RGA2 – Rho-type GTPase-activating protein 2, Saccharomyces cerevisiae

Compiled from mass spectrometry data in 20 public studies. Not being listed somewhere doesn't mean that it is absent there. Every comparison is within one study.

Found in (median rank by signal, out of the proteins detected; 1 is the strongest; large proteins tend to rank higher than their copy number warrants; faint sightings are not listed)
cultured cells; no. 2400 of 4000 (12 studies, middle half 1900 to 2500)

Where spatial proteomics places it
cytosol; yeast cells

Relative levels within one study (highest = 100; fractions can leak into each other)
fractions of cultured cells: ER membranes, Rtn1 immunoisolation 100, carbonate-washed membranes 71, crude membranes 67, whole 50
fractions of cultured cells: 30 kDa filter retentate 100, 50 kDa filter retentate 85, 100 kDa filter retentate 18

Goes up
Saccharomyces cerevisiae cells | 37 °C for 60 min vs 25 °C, Hsf1-depleted Msn2/4-deleted cells | 8.4-fold (n=3)
mitochondria isolated from Saccharomyces cerevisiae YPH499 cells | 37 °C vs 23 °C in wild type | 1.6-fold (n=4)

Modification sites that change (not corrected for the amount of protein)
S2 phosphorylation (Q06407): Saccharomyces cerevisiae wild-type cells grown in synthetic dextrose complete medium | nitrogen starvation vs exponential growth, wild type | 1.7-fold higher (n=6)
S204 phosphorylation (Q06407): Saccharomyces cerevisiae cells grown in synthetic dextrose complete medium | rapamycin for 1 h vs untreated, in npr1 deletion cells | 1.6-fold higher (n=3)
S277 phosphorylation (Q06407): Saccharomyces cerevisiae cells grown in SD medium | 8 days of starvation vs exponential growth, both untreated | quantified only in day 8 untreated (n=3)
S290 phosphorylation (Q06407): Saccharomyces cerevisiae cells grown in synthetic dextrose complete medium | rim15 deletion vs wild type, both treated with rapamycin for 1 h | 2.6-fold lower (n=3)
S324 phosphorylation (Q06407): Saccharomyces cerevisiae cells grown in synthetic dextrose complete medium | rapamycin for 1 h vs untreated, in npr1 deletion cells | 2.1-fold higher (n=3)
S364 phosphorylation (Q06407): Saccharomyces cerevisiae wild-type cells grown in synthetic dextrose complete medium | nitrogen starvation vs exponential growth, wild type | 1.7-fold higher (n=6)
S497 phosphorylation (Q06407): Saccharomyces cerevisiae BY4741 cells | starvation vs exponential growth | 5.2-fold lower (n=2)
S523 phosphorylation (Q06407): Saccharomyces cerevisiae BY4741 cells | starvation vs exponential growth | quantified only in Exponential (n=2)
S677 phosphorylation (Q06407): Saccharomyces cerevisiae wild-type cells grown in synthetic dextrose complete medium | nitrogen starvation vs exponential growth, wild type | 1.5-fold higher (n=6)
S702 phosphorylation (Q06407): Saccharomyces cerevisiae wild-type cells grown in synthetic dextrose complete medium | nitrogen starvation vs exponential growth, wild type | 1.7-fold higher (n=6)
S707 phosphorylation (Q06407): Saccharomyces cerevisiae wild-type cells grown in synthetic dextrose complete medium | nitrogen starvation vs exponential growth, wild type | 1.9-fold lower (n=6)
S707 phosphorylation (Q06407): Saccharomyces cerevisiae BY4741 cells | starvation vs exponential growth | 37-fold lower (n=2)
S763 phosphorylation (Q06407): Saccharomyces cerevisiae cells grown in SD medium | 8 days of starvation vs exponential growth, both untreated | 5.9-fold lower (n=3)
S763 phosphorylation (Q06407): Saccharomyces cerevisiae cells grown in SD medium | heat shock vs exponential growth, both untreated | 9.8-fold lower (n=3)
S763 phosphorylation (Q06407): Saccharomyces cerevisiae BY4741 cells | starvation vs exponential growth | quantified only in Exponential (n=2)
S770 phosphorylation (Q06407): Saccharomyces cerevisiae cells grown in SD medium | heat shock vs exponential growth, both untreated | 6.3-fold lower (n=3)
S772 phosphorylation (Q06407): Saccharomyces cerevisiae cells grown in synthetic dextrose complete medium | rim15 deletion vs wild type, both treated with rapamycin for 1 h | 2-fold higher (n=3)
S772 phosphorylation (Q06407): Saccharomyces cerevisiae wild-type cells grown in synthetic dextrose complete medium | nitrogen starvation vs exponential growth, wild type | 1.7-fold higher (n=6)
T264 phosphorylation (Q06407): Saccharomyces cerevisiae wild-type cells grown in synthetic dextrose complete medium | nitrogen starvation vs exponential growth, wild type | 2.4-fold lower (n=6)
T320 phosphorylation (Q06407): Saccharomyces cerevisiae wild-type cells grown in synthetic dextrose complete medium | nitrogen starvation vs exponential growth, wild type | 2-fold lower (n=6)
T561 phosphorylation (Q06407): Saccharomyces cerevisiae cells grown in synthetic dextrose complete medium | rim15 deletion vs wild type, both treated with rapamycin for 1 h | 2.8-fold lower (n=3)